Release factor glutamine methyltransferase (prmC), Escherichia coli

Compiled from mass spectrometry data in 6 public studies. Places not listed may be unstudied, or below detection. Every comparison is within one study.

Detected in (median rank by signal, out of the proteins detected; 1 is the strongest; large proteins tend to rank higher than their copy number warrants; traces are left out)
• cultured cells; no. 1300 of 2400 (3 studies, 1300 to 1900)
• biofilm; no. 1600 of 2500 (1 study)
• cultured cells (Escherichia coli with Escherichia virus T7); no. 1800 of 2700 (1 study)

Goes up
• early stationary phase vs exponential phase — Escherichia coli K-12 DH5α cells grown in M9LB medium — 1.4x (n=3)

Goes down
• exponential phase vs lag phase — Escherichia coli K-12 DH5α cells grown in M9LB medium — 1.3x (n=3)